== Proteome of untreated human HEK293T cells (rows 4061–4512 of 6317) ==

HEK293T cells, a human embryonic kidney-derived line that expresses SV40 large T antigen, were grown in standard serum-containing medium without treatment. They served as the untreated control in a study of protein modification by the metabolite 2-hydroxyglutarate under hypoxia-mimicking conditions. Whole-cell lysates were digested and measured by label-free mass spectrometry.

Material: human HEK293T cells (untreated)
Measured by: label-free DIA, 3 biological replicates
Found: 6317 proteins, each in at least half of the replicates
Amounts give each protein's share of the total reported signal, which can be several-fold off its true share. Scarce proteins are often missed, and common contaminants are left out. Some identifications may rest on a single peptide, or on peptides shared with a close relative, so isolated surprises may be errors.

MAPKAPK2: 36 ppm; TIMMDC1: 36 ppm; GGNBP2: 36 ppm; HBS1L: 36 ppm; BSDC1: 36 ppm; CIAO2A: 36 ppm; SLC39A11: 36 ppm; FBXO3: 35 ppm; PUDP: 35 ppm; MVD: 35 ppm; NRM: 35 ppm; GLDC: 35 ppm; FOXP1: 35 ppm; TTC33: 35 ppm; NCK1: 35 ppm; DUS2: 35 ppm; TMEM259: 35 ppm; LPP: 35 ppm; EFNB1: 35 ppm; HIP1: 35 ppm; SARS2: 35 ppm; SCAP: 35 ppm; COQ6: 35 ppm; MAN1B1: 35 ppm; SENP6: 35 ppm; POFUT2: 35 ppm.
ALG12: 35 ppm; DPH2: 35 ppm; AASS: 35 ppm; NUMB: 35 ppm; INTS3: 35 ppm; PIM1: 35 ppm; YRDC: 35 ppm; ARL8A: 35 ppm; C1orf50: 35 ppm; RCC1L: 35 ppm; CCNH: 35 ppm; CASP2: 35 ppm; ALG5: 35 ppm; BCL2L12: 35 ppm; SNAP23: 35 ppm; BET1: 35 ppm; FNTA: 35 ppm; ATG13: 35 ppm; NMNAT1: 35 ppm; ABR: 35 ppm; PRKAA2: 35 ppm; FMNL2: 35 ppm; PSMG4: 35 ppm; BIRC6: 35 ppm; C17orf75: 35 ppm; DMAC2: 35 ppm.
PPP6R1: 35 ppm; GNB4: 35 ppm; POMK: 35 ppm; DYNC2I2: 35 ppm; RNF41: 35 ppm; B2M: 35 ppm; STMP1: 35 ppm; MTERF3: 35 ppm; GLA: 35 ppm; WIPI2: 35 ppm; GPATCH8: 35 ppm; ACSF3: 35 ppm; CCDC71L: 35 ppm; ZNF330: 35 ppm; INTS5: 35 ppm; TOPBP1: 35 ppm; FLYWCH1: 34 ppm; RUFY3: 34 ppm; TBC1D23: 34 ppm; TWNK: 34 ppm; SEC24D: 34 ppm; MPP2: 34 ppm; SAP30: 34 ppm; ADK: 34 ppm; RETSAT: 34 ppm; ERBIN: 34 ppm.
VPS33B: 34 ppm; BRD8: 34 ppm; FAM76B: 34 ppm; MAPK14: 34 ppm; GALNT7: 34 ppm; CBX2: 34 ppm; GRIPAP1: 34 ppm; ATP2B4: 34 ppm; DTNBP1: 34 ppm; PIP4K2A: 34 ppm; DAZAP2: 34 ppm; SHPRH: 34 ppm; TTK: 34 ppm; DDX31: 34 ppm; DIABLO: 34 ppm; IMPA2: 34 ppm; EXOC1: 34 ppm; DAXX: 34 ppm; CD47: 34 ppm; NDUFS5: 34 ppm; XYLB: 34 ppm; NARS2: 34 ppm; TPRKB: 34 ppm; ARFGEF1: 34 ppm; PEPD: 34 ppm; RABGAP1: 34 ppm.
TMEM65: 34 ppm; DDHD2: 34 ppm; CTNNAL1: 34 ppm; BRCC3: 34 ppm; CCDC134: 34 ppm; GRAMD1A: 34 ppm; FAM120C: 34 ppm; HLA-B: 34 ppm; POLR2D: 34 ppm; STK35: 34 ppm; TNFRSF10A: 34 ppm; CYP7B1: 34 ppm; HLCS: 34 ppm; SLC25A10: 34 ppm; SEC62: 34 ppm; MRPL34: 34 ppm; TRNAU1AP: 34 ppm; PCBD1: 34 ppm; FAM169A: 34 ppm; PRKACB: 34 ppm; MED8: 34 ppm; CENPF: 34 ppm; GPT2: 34 ppm; ESRP2: 33 ppm; WDR48: 33 ppm; KLHDC4: 33 ppm.
AGFG2: 33 ppm; YEATS2: 33 ppm; ABRAXAS2: 33 ppm; EIF1B: 33 ppm; GATAD2B: 33 ppm; QPCTL: 33 ppm; STAM: 33 ppm; ATAD5: 33 ppm; CHMP4C: 33 ppm; CDC20: 33 ppm; PACS1: 33 ppm; KCT2: 33 ppm; BAZ2A: 33 ppm; CERS1: 33 ppm; PPP6R3: 33 ppm; SNX8: 33 ppm; RHBDD3: 33 ppm; NAGA: 33 ppm; DLGAP4: 33 ppm; FAM114A2: 33 ppm; FANCG: 33 ppm; YEATS4: 33 ppm; TRIM56: 33 ppm; EIF2D: 33 ppm; SEPHS2: 33 ppm; SETDB1: 33 ppm.
FOXRED1: 33 ppm; PUS3: 33 ppm; GMPR2: 33 ppm; IKBKG: 33 ppm; HERC2: 33 ppm; TBCEL: 33 ppm; IFITM3: 33 ppm; PTPN9: 33 ppm; LRRC8C: 33 ppm; PATZ1: 33 ppm; DCUN1D1: 33 ppm; ELOVL7: 33 ppm; SPG21: 33 ppm; PPP1R21: 33 ppm; WLS: 33 ppm; AGAP1: 33 ppm; PIP5K1A: 33 ppm; ALG2: 33 ppm; CEP170: 33 ppm; COG7: 33 ppm; KLHL7: 33 ppm; MED16: 33 ppm; RBM38: 33 ppm; UTP3: 33 ppm; CHCHD1: 33 ppm; BTBD2: 33 ppm.
DTL: 33 ppm; NRDE2: 33 ppm; HELZ2: 33 ppm; MLLT1: 33 ppm; ZMYND8: 33 ppm; MALSU1: 33 ppm; CDAN1: 33 ppm; P3H4: 33 ppm; SCPEP1: 33 ppm; CRLF3: 33 ppm; SLC4A7: 33 ppm; KLHL15: 33 ppm; PIAS4: 33 ppm; TMEM214: 33 ppm; ATP5MF: 32 ppm; WRAP53: 32 ppm; WDR73: 32 ppm; HAUS1: 32 ppm; ALKBH7: 32 ppm; TFE3: 32 ppm; HIC2: 32 ppm; ABHD5: 32 ppm; COMMD2: 32 ppm; PIK3R2: 32 ppm; RPUSD2: 32 ppm; CYP2S1: 32 ppm.
ACY1: 32 ppm; VPS37B: 32 ppm; COX20: 32 ppm; MED30: 32 ppm; GOLPH3L: 32 ppm; CSNK1E: 32 ppm; UBAC1: 32 ppm; VPS26B: 32 ppm; MT-ND3: 32 ppm; GABARAPL2: 32 ppm; MITD1: 32 ppm; BBS2: 32 ppm; EPHA2: 32 ppm; GID8: 32 ppm; WDR44: 32 ppm; GGACT: 32 ppm; HIF1AN: 32 ppm; GRN: 32 ppm; KIF20A: 32 ppm; UBN2: 32 ppm; SUN1: 32 ppm; RBFA: 32 ppm; ERVK3-1: 32 ppm; TFDP1: 32 ppm; FBXO45: 32 ppm; NADSYN1: 32 ppm.
TMEM160: 32 ppm; VPS51: 32 ppm; SELENOM: 32 ppm; INPP4A: 32 ppm; BCAM: 32 ppm; SPCS1: 32 ppm; DNAJC17: 32 ppm; L1RE1: 32 ppm; EMC7: 32 ppm; CSNK1G2: 32 ppm; DUS1L: 32 ppm; MTM1: 32 ppm; RAP2C: 32 ppm; FHOD1: 32 ppm; CYTH1: 32 ppm; KIF20B: 32 ppm; TRAPPC4: 32 ppm; WARS2: 32 ppm; SPOUT1: 32 ppm; REEP4: 32 ppm; CTSL: 32 ppm; BTN2A1: 32 ppm; CARD11: 32 ppm; CBFB: 32 ppm; SLC1A4: 32 ppm; TP53RK: 32 ppm.
ARMC10: 32 ppm; STK11: 32 ppm; SYNJ2: 32 ppm; TRIM32: 32 ppm; GYG1: 32 ppm; RNF7: 32 ppm; MESD: 31 ppm; USP8: 31 ppm; URI1: 31 ppm; VMA22: 31 ppm; HSDL1: 31 ppm; RPP40: 31 ppm; PCNT: 31 ppm; TMEM192: 31 ppm; SUOX: 31 ppm; YIF1B: 31 ppm; RPTOR: 31 ppm; GFER: 31 ppm; YTHDC1: 31 ppm; ZCCHC17: 31 ppm; DNAJB4: 31 ppm; FDX2: 31 ppm; BEND3: 31 ppm; CNOT8: 31 ppm; TENT4B: 31 ppm; DENND6A: 31 ppm.
SURF2: 31 ppm; NISCH: 31 ppm; ELP4: 31 ppm; BPTF: 31 ppm; BRD9: 31 ppm; ESRRA: 31 ppm; VPS11: 31 ppm; SPART: 31 ppm; CASP8: 31 ppm; CHD7: 31 ppm; KDM5A: 31 ppm; POLR3E: 31 ppm; ZNF385A: 31 ppm; KLC3: 31 ppm; ACSF2: 31 ppm; RB1: 31 ppm; PLXNA1: 31 ppm; ANGEL1: 31 ppm; WRN: 31 ppm; MAP2K1: 31 ppm; FLYWCH2: 31 ppm; MAPK12: 31 ppm; NUDT12: 31 ppm; TM9SF4: 31 ppm; SNX18: 31 ppm; EXT2: 31 ppm.
CTU2: 31 ppm; ARFIP1: 31 ppm; NHERF2: 31 ppm; MICALL1: 31 ppm; WFS1: 31 ppm; B3GALT6: 31 ppm; ELOVL2: 31 ppm; MRPS18C: 31 ppm; TPMT: 31 ppm; PKP4: 31 ppm; PRPF18: 31 ppm; ASPSCR1: 31 ppm; PVR: 31 ppm; EMB: 31 ppm; TXNL4A: 31 ppm; TMEM126B: 30 ppm; NUF2: 30 ppm; RANGRF: 30 ppm; GAK: 30 ppm; EGFL7: 30 ppm; INTS7: 30 ppm; TMOD1: 30 ppm; RMND5A: 30 ppm; ABCD1: 30 ppm; ENGASE: 30 ppm; KDM3A: 30 ppm.
CLK2: 30 ppm; POM121C: 30 ppm; TGS1: 30 ppm; RRP7A: 30 ppm; CBR3: 30 ppm; HELLS: 30 ppm; KLC4: 30 ppm; LMO4: 30 ppm; SFXN3: 30 ppm; ADD2: 30 ppm; MED22: 30 ppm; RHEB: 30 ppm; MAPK9: 30 ppm; PTOV1: 30 ppm; PMAIP1: 30 ppm; FNBP1: 30 ppm; ACP6: 30 ppm; TOMM7: 30 ppm; STK39: 30 ppm; MTHFSD: 30 ppm; SACS: 30 ppm; SHOC2: 30 ppm; MRPL35: 30 ppm; ZDHHC24: 30 ppm; SESN2: 30 ppm; NOA1: 30 ppm.
RSRC1: 30 ppm; DLG3: 30 ppm; METTL9: 30 ppm; PHKG2: 30 ppm; GNE: 30 ppm; CCDC97: 30 ppm; PIAS1: 30 ppm; PIK3R1: 30 ppm; BID: 30 ppm; SMG5: 30 ppm; SMG1: 30 ppm; EIPR1: 30 ppm; ARSB: 30 ppm; TAF12: 30 ppm; SGSH: 30 ppm; POLR3G: 30 ppm; CNOT7: 30 ppm; ARF6: 30 ppm; RPP14: 30 ppm; CAMSAP3: 30 ppm; PLK1: 30 ppm; AGFG1: 30 ppm; NOP9: 30 ppm; TBC1D9B: 30 ppm; CMC4: 30 ppm; XXYLT1: 30 ppm.
MAP3K7: 30 ppm; EPHX2: 30 ppm; XPA: 30 ppm; MTCL2: 30 ppm; MED13: 30 ppm; SPHK2: 30 ppm; PRR5: 30 ppm; TAF13: 29 ppm; ILRUN: 29 ppm; DYNC1LI2: 29 ppm; PDK2: 29 ppm; PTRHD1: 29 ppm; HEXIM1: 29 ppm; SLC4A1AP: 29 ppm; A0A494C100 (DNA helicase): 29 ppm; TMEM245: 29 ppm; LNPEP: 29 ppm; GPATCH11: 29 ppm; XRCC4: 29 ppm; PRMT7: 29 ppm; PRXL2A: 29 ppm; CDT1: 29 ppm; KIFAP3: 29 ppm; USF1: 29 ppm; REXO4: 29 ppm; MLH1: 29 ppm.
SLC27A2: 29 ppm; PTGFRN: 29 ppm; IFT172: 29 ppm; DHTKD1: 29 ppm; C19orf47: 29 ppm; SEPTIN10: 29 ppm; VPS18: 29 ppm; LRRC57: 29 ppm; WDR74: 29 ppm; KCTD15: 29 ppm; ARL14EP: 29 ppm; SAP30BP: 29 ppm; PTGR1: 29 ppm; UVRAG: 29 ppm; PDIA5: 29 ppm; TCF20: 29 ppm; MARCHF5: 29 ppm; NUS1: 29 ppm; TUBGCP6: 29 ppm; ANAPC10: 29 ppm; ZNF503/ZNF703: 29 ppm; OSBPL5: 29 ppm; BRWD1: 29 ppm; B3GLCT: 29 ppm; GMEB1: 29 ppm; TMA16: 29 ppm.
POLR3B: 29 ppm; SEL1L2: 29 ppm; GOLGA3: 29 ppm; PRKAB1: 29 ppm; APEX2: 29 ppm; COG6: 29 ppm; HARS2: 29 ppm; MKKS: 29 ppm; FAM120B: 29 ppm; UACA: 29 ppm.